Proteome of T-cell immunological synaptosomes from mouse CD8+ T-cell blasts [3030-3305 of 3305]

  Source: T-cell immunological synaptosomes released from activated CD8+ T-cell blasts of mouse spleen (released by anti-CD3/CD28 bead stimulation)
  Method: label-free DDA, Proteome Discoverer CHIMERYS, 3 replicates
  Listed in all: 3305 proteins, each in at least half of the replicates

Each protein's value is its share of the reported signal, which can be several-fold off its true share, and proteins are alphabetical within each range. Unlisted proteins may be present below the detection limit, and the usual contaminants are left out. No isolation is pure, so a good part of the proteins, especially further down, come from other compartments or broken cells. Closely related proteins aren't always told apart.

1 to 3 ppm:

| Gene | Protein |
| --- | --- |
| Acsf3 | Malonate--CoA ligase ACSF3, mitochondrial |
| Arap1 | Arf-GAP with Rho-GAP domain, ANK repeat and PH domain-containing protein 1 |
| Arl2 | ADP-ribosylation factor-like protein 2 |
| Arl3 | ADP-ribosylation factor-like protein 3 |
| Armc10 | Armadillo repeat-containing protein 10 |
| Asap1 | Arf-GAP with SH3 domain, ANK repeat and PH domain-containing protein 1 |
| Aup1 | Lipid droplet-regulating VLDL assembly factor AUP1 |
| Avil | Advillin |
| Ccnyl1 | Cyclin-Y-like protein 1 |
| Cebpz | CCAAT/enhancer-binding protein zeta |
| Chek1 | Serine/threonine-protein kinase Chk1 |
| Cpb2 | Carboxypeptidase B2 |
| Crtap | Cartilage-associated protein |
| Cryz | Quinone oxidoreductase |
| Ctps2 | CTP synthase 2 |
| Cwf19l1 | CWF19-like protein 1 |
| Ddi2 | Protein DDI1 homolog 2 |
| Des | Desmin |
| Dhcr24 | Delta(24)-sterol reductase |
| Dhrs1 | Dehydrogenase/reductase SDR family member 1 |
| Entpd5 | Ectonucleoside triphosphate diphosphohydrolase 5 |
| Exosc7 | Exosome complex exonuclease RRP42 |
| Fam50a | Protein FAM50A |
| Glmn | Glomulin |
| Gmppb | Mannose-1-phosphate guanylyltransferase catalytic subunit beta |
| Iah1 | Isoamyl acetate-hydrolyzing esterase 1 homolog |
| Iars2 | Isoleucine--tRNA ligase, mitochondrial |
| Imp4 | U3 small nucleolar ribonucleoprotein protein IMP4 |
| Incenp | Inner centromere protein |
| Inpp5b | Type II inositol 1,4,5-trisphosphate 5-phosphatase |
| Kat8 | Histone acetyltransferase KAT8 |
| Kif2c | Kinesin-like protein KIF2C |
| Knl1 | Outer kinetochore KNL1 complex subunit KNL1 |
| Leo1 | RNA polymerase-associated protein LEO1 |
| Mfsd10 | Major facilitator superfamily domain-containing protein 10 |
| Mgrn1 | E3 ubiquitin-protein ligase MGRN1 |
| Mon2 | Protein MON2 homolog |
| Nfatc1 | Nuclear factor of activated T-cells, cytoplasmic 1 |
| Noa1 | Nitric oxide-associated protein 1 |
| Nudcd1 | NudC domain-containing protein 1 |
| Nup188 | Nucleoporin NUP188 |
| Pak6 | Serine/threonine-protein kinase PAK 6 |
| Pdlim5 | PDZ and LIM domain protein 5 |
| Pik3c3 | Phosphatidylinositol 3-kinase catalytic subunit type 3 |
| Pithd1 | PITH domain-containing protein 1 |
| Plbd2 | Putative phospholipase B-like 2 |
| Pmpcb | Mitochondrial-processing peptidase subunit beta |
| Rhot1 | Mitochondrial Rho GTPase 1 |
| Sh2b1 | SH2B adapter protein 1 |
| Sin3a | Paired amphipathic helix protein Sin3a |
| Smarce1 | SWI/SNF-related matrix-associated actin-dependent regulator of chromatin subfamily E member 1 |
| Sppl2b | Signal peptide peptidase-like 2B |
| Ssu72 | RNA polymerase II subunit A C-terminal domain phosphatase SSU72 |
| Surf2 | Surfeit locus protein 2 |
| Thyn1 | Thymocyte nuclear protein 1 |
| Tmem94 | Transmembrane protein 94 |
| Trappc1 | Trafficking protein particle complex subunit 1 |
| Trappc6b | Trafficking protein particle complex subunit 6B |
| Ttc39b | Tetratricopeptide repeat protein 39B |
| Ube2s | Ubiquitin-conjugating enzyme E2 S |
| Ube3c | Ubiquitin-protein ligase E3C |
| Wdr76 | WD repeat-containing protein 76 |
| Xdh | Xanthine dehydrogenase/oxidase |
| Yipf1 | Protein YIPF1 |
| Zdhhc14 | Palmitoyltransferase ZDHHC14 |

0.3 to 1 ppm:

| Symbol | Protein name |
| --- | --- |
| Abca3 | Phospholipid-transporting ATPase ABCA3 |
| Actr8 | Actin-related protein 8 |
| Adk | Adenosine kinase |
| Agk | Acylglycerol kinase, mitochondrial |
| Arfgap1 | ADP-ribosylation factor GTPase-activating protein 1 |
| Arhgap11a | Rho GTPase-activating protein 11A |
| Arl15 | ADP-ribosylation factor-like protein 15 |
| Atg7 | Ubiquitin-like modifier-activating enzyme ATG7 |
| Atl2 | Atlastin-2 |
| Atp2c1 | Calcium-transporting ATPase type 2C member 1 |
| Atp8a1 | Phospholipid-transporting ATPase IA |
| Cab39l | Calcium-binding protein 39-like |
| Ccz1 | Vacuolar fusion protein CCZ1 homolog |
| Cd36 | Platelet glycoprotein 4 |
| Cdc16 | Cell division cycle protein 16 homolog |
| Cdipt | CDP-diacylglycerol--inositol 3-phosphatidyltransferase |
| Cfdp1 | Craniofacial development protein 1 |
| Chd8 | Chromodomain-helicase-DNA-binding protein 8 |
| Ciao2b | Cytosolic iron-sulfur assembly component 2B |
| Clp1 | Polyribonucleotide 5'-hydroxyl-kinase Clp1 |
| Col6a1 | Collagen alpha-1(VI) chain |
| Commd10 | COMM domain-containing protein 10 |
| Commd7 | COMM domain-containing protein 7 |
| Comt | Catechol O-methyltransferase |
| Cpox | Oxygen-dependent coproporphyrinogen-III oxidase, mitochondrial |
| Ctcf | Transcriptional repressor CTCF |
| Cyth2 | Cytohesin-2 |
| Derpc | Decreased expression in renal and prostate cancer protein |
| Dhrs7 | Dehydrogenase/reductase SDR family member 7 |
| Dhx29 | ATP-dependent RNA helicase DHX29 |
| Dync1li2 | Cytoplasmic dynein 1 light intermediate chain 2 |
| Ehbp1l1 | EH domain-binding protein 1-like protein 1 |
| Eif2ak4 | eIF-2-alpha kinase GCN2 |
| Enoph1 | Enolase-phosphatase E1 |
| Etfdh | Electron transfer flavoprotein-ubiquinone oxidoreductase, mitochondrial |
| Evi2a | Protein EVI2A |
| Fam111a | Serine protease FAM111A |
| Fau | Ubiquitin-like FUBI-ribosomal protein eS30 fusion protein |
| Fnta | Protein farnesyltransferase/geranylgeranyltransferase type-1 subunit alpha |
| Foxp1 | Forkhead box protein P1 |
| Galk2 | N-acetylgalactosamine kinase |
| Get4 | Golgi to ER traffic protein 4 homolog |
| Ggh | Gamma-glutamyl hydrolase |
| Gk | Glycerol kinase |
| Gna15 | Guanine nucleotide-binding protein subunit alpha-15 |
| Golph3l | Golgi phosphoprotein 3-like |
| Grtp1 | Growth hormone-regulated TBC protein 1 |
| Gstt2 | Glutathione S-transferase theta-2 |
| Gtf2b | Transcription initiation factor IIB |
| Haus4 | HAUS augmin-like complex subunit 4 |
| Heatr6 | HEAT repeat-containing protein 6 |
| Hsd11b1 | 11-beta-hydroxysteroid dehydrogenase 1 |
| Igflr1 | IGF-like family receptor 1 |
| Igsf3 | Immunoglobulin superfamily member 3 |
| Ilvbl | 2-hydroxyacyl-CoA lyase 2 |
| Ints1 | Integrator complex subunit 1 |
| Ints8 | Integrator complex subunit 8 |
| Ipo8 | Importin-8 |
| Kiaa0319l | Dyslexia-associated protein KIAA0319-like protein |
| Kiaa2013 | Uncharacterized protein KIAA2013 |
| Llgl2 | LLGL scribble cell polarity complex component 2 |
| Ltn1 | E3 ubiquitin-protein ligase listerin |
| Maea | E3 ubiquitin-protein transferase MAEA |
| Marveld1 | MARVEL domain-containing protein 1 |
| Mast3 | Microtubule-associated serine/threonine-protein kinase 3 |
| Mfsd5 | Molybdate-anion transporter |
| Mphosph10 | U3 small nucleolar ribonucleoprotein protein MPP10 |
| Mrpl21 | Large ribosomal subunit protein bL21m |
| Mrpl24 | Large ribosomal subunit protein uL24m |
| Mrpl49 | Large ribosomal subunit protein mL49 |
| Mrps23 | Small ribosomal subunit protein mS23 |
| Mrps30 | Large ribosomal subunit protein mL65 |
| Msmo1 | Methylsterol monooxygenase 1 |
| Myd88 | Myeloid differentiation primary response protein MyD88 |
| Naa20 | N-alpha-acetyltransferase 20 |
| Nceh1 | Neutral cholesterol ester hydrolase 1 |
| Ndufaf1 | Complex I intermediate-associated protein 30, mitochondrial |
| Nipsnap3b | Protein NipSnap homolog 3B |
| Nit1 | Deaminated glutathione amidase |
| Nle1 | Notchless protein homolog 1 |
| Nln | Neurolysin, mitochondrial |
| Nop53 | Ribosome biogenesis protein NOP53 |
| Nudt2 | Bis(5'-nucleosyl)-tetraphosphatase [asymmetrical] |
| Nup54 | Nuclear pore complex protein Nup54 |
| Obi1 | ORC ubiquitin ligase 1 |
| Obp1a | Odorant-binding protein 1a |
| Opa1 | Dynamin-like GTPase OPA1, mitochondrial |
| Orc1 | Origin recognition complex subunit 1 |
| Pacsin1 | Protein kinase C and casein kinase substrate in neurons protein 1 |
| Padi2 | Protein-arginine deiminase type-2 |
| Pdcd2 | Programmed cell death protein 2 |
| Pde3b | cGMP-inhibited 3',5'-cyclic phosphodiesterase 3B |
| Pdhx | Pyruvate dehydrogenase protein X component, mitochondrial |
| Pgm3 | Phosphoacetylglucosamine mutase |
| Pgs1 | CDP-diacylglycerol--glycerol-3-phosphate 3-phosphatidyltransferase, mitochondrial |
| Phc2 | Polyhomeotic-like protein 2 |
| Phpt1 | 14 kDa phosphohistidine phosphatase |
| Pih1d1 | PIH1 domain-containing protein 1 |
| Pnpt1 | Polyribonucleotide nucleotidyltransferase 1, mitochondrial |
| Polr1d | DNA-directed RNA polymerases I and III subunit RPAC2 |
| Ppic | Peptidyl-prolyl cis-trans isomerase C |
| Ppil3 | Peptidyl-prolyl cis-trans isomerase-like 3 |
| Ppil4 | Peptidyl-prolyl cis-trans isomerase-like 4 |
| Ppme1 | Protein phosphatase methylesterase 1 |
| Prkab1 | 5'-AMP-activated protein kinase subunit beta-1 |
| Pus1 | Pseudouridylate synthase 1 homolog |
| Rab24 | Ras-related protein Rab-24 |
| Ralgapa2 | Ral GTPase-activating protein subunit alpha-2 |
| Rapgef2 | Rap guanine nucleotide exchange factor 2 |
| Rbm12 | RNA-binding protein 12 |
| Rcl1 | RNA 3'-terminal phosphate cyclase-like protein |
| Rilpl2 | RILP-like protein 2 |
| Rnf123 | E3 ubiquitin-protein ligase RNF123 |
| Rnf2 | E3 ubiquitin-protein ligase RING2 |
| Rufy3 | Protein RUFY3 |
| Serhl | Serine hydrolase-like protein |
| Serpinb1a | Leukocyte elastase inhibitor A |
| Setd3 | Actin-histidine N-methyltransferase |
| Sfxn3 | Sideroflexin-3 |
| Sidt2 | SID1 transmembrane family member 2 |
| Smad3 | Mothers against decapentaplegic homolog 3 |
| Smyd5 | Protein-lysine N-trimethyltransferase SMYD5 |
| Snrpb2 | U2 small nuclear ribonucleoprotein B'' |
| Spns1 | Protein spinster homolog 1 |
| Ssr3 | Translocon-associated protein subunit gamma |
| Stap1 | Signal-transducing adaptor protein 1 |
| Stard4 | StAR-related lipid transfer protein 4 |
| Stk38l | Serine/threonine-protein kinase 38-like |
| Stn1 | CST complex subunit STN1 |
| Supt6h | Transcription elongation factor SPT6 |
| Swap70 | Switch-associated protein 70 |
| Syne1 | Nesprin-1 |
| Tbx21 | T-box transcription factor TBX21 |
| Tex10 | Testis-expressed protein 10 |
| Thoc3 | THO complex subunit 3 |
| Timm23 | Mitochondrial import inner membrane translocase subunit Tim23 |
| Tram1 | Translocating chain-associated membrane protein 1 |
| Trappc10 | Trafficking protein particle complex subunit 10 |
| Trim56 | E3 ubiquitin-protein ligase TRIM56 |
| Trmt61a | tRNA (adenine(58)-N(1))-methyltransferase catalytic subunit TRMT61A |
| Trrap | Transformation/transcription domain-associated protein |
| Tubg1 | Tubulin gamma-1 chain |
| Uba5 | Ubiquitin-like modifier-activating enzyme 5 |
| Ubap2l | Ubiquitin-associated protein 2-like |
| Ube2t | Ubiquitin-conjugating enzyme E2 T |
| Ubr1 | E3 ubiquitin-protein ligase UBR1 |
| Usp4 | Ubiquitin carboxyl-terminal hydrolase 4 |
| Usp46 | Ubiquitin carboxyl-terminal hydrolase 46 |
| Wdr4 | tRNA (guanine-N(7)-)-methyltransferase non-catalytic subunit WDR4 |
| Wdr55 | WD repeat-containing protein 55 |
| Xab2 | Pre-mRNA-splicing factor SYF1 |
| Xpo4 | Exportin-4 |
| Yars2 | Tyrosine--tRNA ligase, mitochondrial |
| Ythdf2 | YTH domain-containing family protein 2 |
| Zbtb8os | Protein archease |
| Zc3h11a | Zinc finger CCCH domain-containing protein 11A |
| Zmiz1 | Zinc finger MIZ domain-containing protein 1 |

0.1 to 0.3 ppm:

| Gene | Name |
| --- | --- |
| Acot11 | Acyl-coenzyme A thioesterase 11 |
| Adar | Double-stranded RNA-specific adenosine deaminase |
| Angel2 | Protein angel homolog 2 |
| Ap3d1 | AP-3 complex subunit delta-1 |
| Arvcf | Splicing regulator ARVCF |
| Atp5if1 | ATPase inhibitor, mitochondrial |
| Cdin1 | CDAN1-interacting nuclease 1 |
| Cert1 | Ceramide transfer protein |
| Churc1 | Protein Churchill |
| Ciao2a | Cytosolic iron-sulfur assembly component 2A |
| Cul4a | Cullin-4A |
| Ddx20 | Probable ATP-dependent RNA helicase DDX20 |
| Fam91a1 | Protein FAM91A1 |
| Gigyf2 | GRB10-interacting GYF protein 2 |
| Gpn1 | GPN-loop GTPase 1 |
| Grsf1 | G-rich sequence factor 1 |
| Hexa | Beta-hexosaminidase subunit alpha |
| Hlcs | Biotin--protein ligase |
| Il4r | Interleukin-4 receptor subunit alpha |
| Irf2bp2 | Interferon regulatory factor 2-binding protein 2 |
| Klhl25 | Kelch-like protein 25 |
| Med14 | Mediator of RNA polymerase II transcription subunit 14 |
| Mpnd | MPN domain-containing protein |
| Nisch | Nischarin |
| Pafah1b2 | Platelet-activating factor acetylhydrolase IB subunit alpha2 |
| Parp12 | Protein mono-ADP-ribosyltransferase PARP12 |
| Pik3r4 | Phosphoinositide 3-kinase regulatory subunit 4 |
| Polg | DNA polymerase subunit gamma-1 |
| Polr2j | DNA-directed RNA polymerase II subunit RPB11 |
| Prune1 | Exopolyphosphatase PRUNE1 |
| Ripk2 | Receptor-interacting serine/threonine-protein kinase 2 |
| Scpep1 | Retinoid-inducible serine carboxypeptidase |
| Supv3l1 | ATP-dependent RNA helicase SUPV3L1, mitochondrial |
| Ticrr | Treslin |
| Timm10b | Mitochondrial import inner membrane translocase subunit Tim10 B |
| Tra2a | Transformer-2 protein homolog alpha |
| Trat1 | T-cell receptor-associated transmembrane adapter 1 |
| Tubgcp3 | Gamma-tubulin complex component 3 |
| Ubr7 | Putative E3 ubiquitin-protein ligase UBR7 |
| Ufl1 | E3 UFM1-protein ligase 1 |
| Urb1 | Nucleolar pre-ribosomal-associated protein 1 |
| Wdr70 | WD repeat-containing protein 70 |
| Wiz | Protein Wiz |
| Zbtb1 | Zinc finger and BTB domain-containing protein 1 |

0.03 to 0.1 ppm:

| Gene name | Protein |
| --- | --- |
| Aptx | Aprataxin |
| Ercc3 | General transcription and DNA repair factor IIH helicase/translocase subunit XPB |
| Fnbp4 | Formin-binding protein 4 |
| Hagh | Hydroxyacylglutathione hydrolase, mitochondrial |
| Ireb2 | Iron-responsive element-binding protein 2 |
| Mrfap1 | MORF4 family-associated protein 1 |
| Washc4 | WASH complex subunit 4 |
| Zmat2 | Zinc finger matrin-type protein 2 |

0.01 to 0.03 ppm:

| Symbol | Protein name |
| --- | --- |
| Htt | Huntingtin |
| Trim65 | E3 ubiquitin-protein ligase TRIM65 |